Title: Compounds identified in an ethanol extract of adzuki bean (Vigna angularis) seeds

Whole adzuki bean seeds were extracted with ethanol and analysed by reversed-phase liquid chromatography with tandem mass spectrometry in positive ion mode, as part of a survey of grains and nuts. Compounds were named by matching their fragment spectra to reference libraries, so the list covers only molecules with good library matches.

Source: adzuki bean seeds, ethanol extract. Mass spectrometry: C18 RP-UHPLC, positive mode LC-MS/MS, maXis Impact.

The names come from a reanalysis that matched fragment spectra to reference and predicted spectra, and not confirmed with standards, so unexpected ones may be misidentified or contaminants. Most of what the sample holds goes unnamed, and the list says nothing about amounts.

- 12-Hydroxyjasmonic acid
- Epigallocatechin
- Phenylalanine
- Tryptophan
- Tyrosine

The aromatic amino acids phenylalanine, tyrosine and tryptophan appear alongside two plant-specific products: 12-hydroxyjasmonic acid, a breakdown product of the defence hormone jasmonic acid, and the flavan-3-ol epigallocatechin. Legume seed coats are a known source of flavan-3-ols.